Proteome of the human PEER T-ALL cell line (rows 1–483 of 3382)

PEER is a human T-cell acute lymphoblastic leukemia cell line maintained in serum-containing suspension culture. Its whole-cell lysate was digested with trypsin and profiled by single-shot label-free LC-MS/MS.

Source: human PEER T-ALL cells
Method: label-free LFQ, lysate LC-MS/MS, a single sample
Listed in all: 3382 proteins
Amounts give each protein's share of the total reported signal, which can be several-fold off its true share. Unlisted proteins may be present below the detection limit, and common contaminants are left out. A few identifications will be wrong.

ACTG1 — 4.1%
H4C1 — 2.9%
GAPDH/GAPDHS — 2.3%
HSP90AA1/HSP90AA5P/HSP90AA2P — 1.7%
TUBA1B/TUBA4B — 1.7%
EEF1A1/EEF1A1P5 — 1.4%
H2AC14/H2AC12/H2AJ/… — 1.3%
ENO1 — 1.3%
HSPA8/HSPA2 — 1.2%
TUBB4B — 1.2%
H2BC5 — 1.1%
PPIA/PPIAL4F/PPIAL4C/… — 0.95%
VIM/DES/PRPH/… — 0.92%
HSP90AB1/HSP90AB3P — 0.89%
PRDX1 — 0.78%
H1-2 — 0.73%
HNRNPA2B1 — 0.66%
H3C1/H3-4/H3-5 — 0.59%
ALDOA/ALDOB — 0.57%
TMSB4X — 0.53%
LDHA/LDHAL6A/LDHC — 0.53%
NCL — 0.51%
HNRNPA1/HNRNPA1L2 — 0.51%
HMGB1/HMGB1P1 — 0.5%
EEF2 — 0.48%
CFL1 — 0.46%
PKM/PKLR — 0.45%
HSPD1 — 0.45%
H1-5 — 0.44%
ATP5F1B — 0.44%
CSE1L — 0.43%
LDHB — 0.43%
PFN1 — 0.43%
LCP1 — 0.42%
CALR — 0.41%
PGK1/PGK2 — 0.4%
TPI1 — 0.38%
TUBB/TUBB8B — 0.38%
EIF4A1 — 0.37%
HNRNPU — 0.35%
GSTP1 — 0.34%
TPM3 — 0.33%
ATP5F1A — 0.32%
SPTBN1 — 0.32%
PRKDC — 0.32%
MSN — 0.31%
NME2/NME2P1 — 0.31%
HNRNPD — 0.31%
HNRNPK — 0.31%
FABP5/FABP5P3 — 0.3%
RAN — 0.29%
RACK1 — 0.29%
MYH9/ACIN1/MYH7/… — 0.28%
FLNA — 0.28%
CALM3/CALM2/CALM1/… — 0.27%
HSPA9 — 0.27%
HNRNPM — 0.26%
TPM4 — 0.26%
NPM1 — 0.26%
YWHAE — 0.25%
YWHAZ — 0.25%
ARHGDIB — 0.25%
SLC25A5/SLC25A31 — 0.25%
HNRNPH1 — 0.24%
TKT — 0.24%
TRIM28 — 0.24%
DYNC1H1 — 0.23%
HNRNPL — 0.23%
CLTC — 0.22%
CCT8 — 0.22%
CCT2 — 0.22%
CCT3 — 0.21%
HSP90B1/HSP90B2P — 0.21%
XRCC6 — 0.21%
PABPC1/PABPC3/PABPC1L — 0.21%
IDH2 — 0.21%
PHGDH — 0.21%
DHX9 — 0.2%
HNRNPA3 — 0.2%
PDIA3 — 0.2%
RPL4 — 0.2%
FASN — 0.2%
ANXA6 — 0.2%
GPI — 0.2%
NAP1L1 — 0.2%
HNRNPC — 0.2%
PCNA — 0.2%
DDX17 — 0.19%
RPSA — 0.19%
SFPQ — 0.19%
TFRC — 0.19%
MIF — 0.19%
TLN1 — 0.19%
VDAC1 — 0.19%
XRCC5 — 0.18%
MDH2 — 0.18%
LRPPRC — 0.18%
YBX1 — 0.18%
PAICS — 0.18%
ILF3 — 0.18%
RPS3A — 0.17%
CCT5 — 0.17%
SPTAN1 — 0.17%
PA2G4 — 0.17%
MCM2 — 0.17%
GDI2 — 0.17%
DDX39B — 0.17%
RPS8 — 0.17%
RCC2 — 0.16%
VCP — 0.16%
LGALS1 — 0.16%
MCM7 — 0.16%
PTBP1 — 0.16%
UBA1 — 0.16%
EEF1G — 0.16%
HSPA5 — 0.16%
STMN1 — 0.16%
MCM6 — 0.16%
TUBB8 — 0.16%
EIF5A/EIF5AL1/EIF5A2 — 0.16%
TOP2A — 0.16%
ATIC — 0.16%
PPA1 — 0.15%
PGAM1/PGAM2/PGAM4 — 0.15%
STIP1 — 0.15%
MACROH2A1 — 0.15%
GANAB — 0.15%
CCT7 — 0.15%
MCM4/MCM8 — 0.15%
TAGLN2/TAGLN3 — 0.15%
TCP1 — 0.15%
RPS3 — 0.14%
IMPDH2 — 0.14%
H2BC21/H2BC11/H2BC3/… — 0.14%
EEF1D — 0.14%
RPLP2/RPLP1 — 0.14%
RPL7A — 0.14%
MCM3 — 0.14%
MCM5 — 0.14%
RPL6 — 0.14%
TUBB2A — 0.14%
KHSRP — 0.14%
PGD — 0.13%
HSPA4 — 0.13%
ANXA2/ANXA2P2 — 0.13%
SOD1 — 0.13%
CLIC1 — 0.12%
RPS12 — 0.12%
RBBP4 — 0.12%
EPRS1 — 0.12%
TMPO — 0.12%
CCT4 — 0.12%
RANBP1 — 0.12%
RPL3/RPL3L — 0.12%
RPL5 — 0.12%
HSPE1 — 0.12%
PARP1 — 0.12%
RPLP0/RPLP0P6 — 0.12%
PEBP1 — 0.12%
H2AZ2/H2AZ1 — 0.12%
ACLY — 0.12%
NONO — 0.11%
HNRNPF — 0.11%
LMNB1 — 0.11%
GOT2 — 0.11%
DDX5 — 0.11%
MYO1G — 0.11%
RPL10A — 0.11%
DARS1 — 0.11%
PCBP2 — 0.11%
RPS27A/UBB/UBC — 0.11%
DPYSL2 — 0.11%
RPS4X — 0.11%
CCT6A — 0.11%
MTHFD1 — 0.11%
RPL12 — 0.11%
WDR1 — 0.11%
YWHAQ — 0.11%
RPL7 — 0.11%
CAPZB — 0.11%
CAPZA1 — 0.11%
NASP — 0.11%
MDH1 — 0.11%
TUFM — 0.1%
IPO5 — 0.1%
PCBP1/PCBP4 — 0.1%
RBBP7 — 0.1%
PSME1 — 0.1%
FKBP4 — 0.1%
MATR3 — 0.1%
RPL27 — 0.1%
SYNCRIP — 0.1%
AHCY — 0.099%
GLUD1/GLUD2 — 0.099%
KPNB1 — 0.099%
PRPF19 — 0.099%
PARK7 — 0.098%
RPL13 — 0.097%
ACTN4/ACTN3 — 0.096%
TALDO1 — 0.096%
PRDX6 — 0.096%
AKR1B1/AKR1B15 — 0.096%
VDAC2 — 0.096%
RPS2 — 0.095%
YARS1 — 0.095%
MYH10 — 0.095%
RPS18 — 0.094%
ST13/ST13P4/ST13P5 — 0.093%
RPS9 — 0.093%
P4HB — 0.092%
PTMA — 0.092%
CACYBP — 0.091%
HNRNPA0 — 0.09%
RPS13 — 0.088%
RPL18 — 0.087%
FBL — 0.087%
ELAVL1/ELAVL2/ELAVL4 — 0.087%
RPS6 — 0.086%
SRSF3 — 0.085%
RPL30 — 0.085%
HLA-A — 0.084%
GART — 0.084%
SUPT16H — 0.084%
SHMT2 — 0.084%
PRDX2 — 0.084%
PPIB — 0.083%
SF3B1 — 0.083%
ANP32A/ANP32D/ANP32CP — 0.083%
PRPF8 — 0.082%
SNRNP200 — 0.082%
ADH5 — 0.082%
DNAJC13 — 0.082%
ILF2 — 0.081%
RPS16 — 0.081%
EIF3A — 0.081%
SSRP1 — 0.081%
EVL — 0.08%
PRDX3 — 0.08%
NHERF1 — 0.08%
EIF2S3/EIF2S3B — 0.08%
CAD/CPS1 — 0.079%
PTGES3 — 0.078%
SF3B3 — 0.077%
PPP2R1A — 0.077%
ATP1A1/ATP1A2/ATP1A4/… — 0.077%
RAC1 — 0.076%
SEPTIN6 — 0.076%
RPS19 — 0.076%
HNRNPR — 0.076%
GMPS — 0.075%
ARF1/ARF3 — 0.075%
TOP1 — 0.074%
ARHGDIA — 0.074%
RPS14 — 0.074%
NUDC — 0.074%
CAP1/CAP2 — 0.073%
FSCN1 — 0.073%
PHB1 — 0.072%
SNRPD3 — 0.072%
PSMA6 — 0.072%
MYL6 — 0.071%
SUB1 — 0.071%
RPL17 — 0.071%
DUT — 0.071%
RBMX/RBMXL2/RCOR2 — 0.071%
CAPG — 0.07%
RPS11 — 0.07%
CBX3 — 0.07%
SND1 — 0.07%
CHD4 — 0.07%
SEPTIN7/SEPTIN14 — 0.07%
VARS1 — 0.069%
PRKCSH — 0.069%
PFKP — 0.069%
EIF3B — 0.069%
PAK2 — 0.069%
RPN1 — 0.069%
FUS — 0.068%
TPR — 0.068%
H2AC6/H2AC25/H2AC4 — 0.067%
MAT2A/MAT1A — 0.067%
RPL10/RPL10L — 0.066%
HNRNPDL — 0.066%
ALYREF — 0.066%
G3BP1 — 0.066%
PHB2 — 0.066%
SF3B2 — 0.066%
CANX — 0.066%
GNAI2 — 0.066%
HMGB2 — 0.065%
RPL8 — 0.065%
PSMD2 — 0.065%
PRMT1/PRMT8 — 0.065%
TPT1/TPT1P8 — 0.065%
SEPTIN9 — 0.064%
PDIA4 — 0.064%
SRSF1 — 0.064%
RUVBL1 — 0.064%
ACOT7/ACOT7L — 0.064%
IMMT — 0.064%
YWHAB — 0.064%
ADA — 0.063%
RTCB — 0.063%
PPP2CA — 0.063%
EIF3C — 0.063%
LUC7L2 — 0.063%
SNRPD2 — 0.063%
PSMA1 — 0.062%
PSMA7/PSMA8 — 0.061%
DDB1 — 0.061%
DDX1 — 0.061%
RUVBL2 — 0.061%
KARS1 — 0.061%
HADHA — 0.061%
TBCA — 0.06%
CORO1A — 0.06%
PSMA5 — 0.06%
RPL21 — 0.06%
RPL23 — 0.06%
UGP2 — 0.06%
RPS25 — 0.06%
RPL9 — 0.059%
SLC25A3 — 0.059%
RPS20 — 0.059%
AARS1 — 0.059%
EIF4A3 — 0.058%
CAND1/CAND2 — 0.058%
COPA — 0.058%
XPO1 — 0.058%
ACTR3/ACTR3B/ACTR3C — 0.057%
HYOU1/TEX15 — 0.057%
PPP1CA — 0.057%
PSMD1 — 0.056%
SNRPF — 0.056%
ERH — 0.056%
EEF1B2 — 0.056%
SRSF7 — 0.056%
RPL14 — 0.056%
GTF2I/GTF2IRD2/GTF2IRD2B — 0.056%
HSPH1 — 0.055%
ABCE1 — 0.055%
GNB1/GNB3 — 0.055%
FUBP1 — 0.054%
PFAS — 0.054%
EFTUD2 — 0.054%
MYL12A/MYL12B/MYL9 — 0.053%
GMFG — 0.053%
IQGAP1 — 0.052%
DHX15 — 0.052%
GARS1 — 0.052%
RPS15A — 0.052%
SSB — 0.052%
DDX3X/DDX4 — 0.052%
EIF2S1 — 0.051%
APEX1 — 0.051%
RHOA/RHOB — 0.051%
PLIN3 — 0.051%
UPF1 — 0.05%
CDK1/CDK3/CDK15/… — 0.05%
SNRPB — 0.05%
EIF4G1/C7orf57 — 0.05%
RPL11 — 0.05%
PSME2 — 0.05%
DDX21 — 0.05%
HINT1 — 0.05%
HNRNPUL2 — 0.049%
ZAP70 — 0.049%
PDIA6 — 0.049%
IARS1 — 0.049%
ARPC1B — 0.049%
SMARCC1 — 0.049%
MAPRE1 — 0.049%
RPS21 — 0.048%
NOP56 — 0.048%
STRAP — 0.048%
ATP5PO — 0.048%
G6PD — 0.048%
MYO18A — 0.048%
FEN1 — 0.048%
RPL18A — 0.047%
SH2D1A — 0.047%
NUMA1 — 0.047%
AKR1A1 — 0.047%
HDAC1 — 0.047%
RAB11B/RAB11A/RAB25 — 0.047%
SF3A1 — 0.047%
OLA1 — 0.047%
RPL22 — 0.046%
HSD17B10 — 0.046%
PDCD6IP — 0.046%
FH — 0.046%
PSAP — 0.046%
EIF3L — 0.046%
QARS1 — 0.046%
SEPTIN2 — 0.046%
CTPS1 — 0.046%
UBE2N/UBE2NL — 0.046%
C1QBP — 0.045%
PTPRC — 0.045%
RAP1B/RAP1BL — 0.045%
SMARCA5 — 0.045%
RPL23A — 0.045%
SNRNP70 — 0.045%
MSH2 — 0.045%
LARS1 — 0.044%
RAB7A — 0.044%
WARS1 — 0.044%
CS — 0.044%
MKI67 — 0.044%
RHOG — 0.044%
MARS1 — 0.044%
TMSB10 — 0.044%
BUB3 — 0.044%
PSMC2 — 0.043%
SLC3A2 — 0.043%
GIMAP1 — 0.043%
CCAR2 — 0.043%
DOCK2 — 0.043%
TRAP1 — 0.042%
RPN2 — 0.042%
EIF3I — 0.042%
HNRNPH3 — 0.042%
RPL32 — 0.042%
NARS1 — 0.042%
RARS1 — 0.042%
RPL35 — 0.041%
ANP32B — 0.041%
NACA/NACA4P — 0.041%
ACTR1A — 0.041%
BANF1 — 0.041%
CSDE1 — 0.041%
SNU13 — 0.041%
ACTR2 — 0.041%
DNMT1 — 0.041%
DNAJA1 — 0.041%
ESD — 0.041%
CBX5 — 0.041%
STAT5B — 0.04%
PRPS2 — 0.04%
PSAT1 — 0.04%
RRM1 — 0.04%
EIF3E — 0.04%
PSMA3 — 0.04%
RPS26/RPS26P11 — 0.04%
AIMP1 — 0.04%
NNT — 0.04%
PSMA4 — 0.04%
CSNK2A1/CSNK2A3 — 0.039%
NAA15 — 0.039%
HADHB — 0.039%
RPL36 — 0.039%
VDAC3 — 0.039%
RCC1 — 0.039%
MSH6 — 0.039%
RPA1 — 0.039%
SNRPD1 — 0.039%
FKBP3 — 0.039%
TARS1 — 0.039%
RBM14 — 0.039%
DDX6 — 0.039%
EWSR1 — 0.039%
GCN1 — 0.038%
HADH — 0.038%
EIF3D — 0.038%
PUF60 — 0.038%
ISYNA1 — 0.038%
NUP210 — 0.038%
ARPC2 — 0.038%
PSMD3 — 0.038%
PSMD13 — 0.038%
HNRNPUL1 — 0.038%
COPB2 — 0.038%
NUDT21 — 0.038%
SET — 0.037%
USP14 — 0.037%
USP7 — 0.037%
GSPT1 — 0.037%
PSMD11 — 0.037%
SMC1A — 0.037%
PSMB1 — 0.037%
RPS28 — 0.037%
ATXN10 — 0.037%
RPL15 — 0.037%

Vimentin and peroxiredoxin-1 rank high alongside the usual cytoskeletal, glycolytic and histone proteins. Fatty acid-binding protein 5 is also among the more abundant proteins.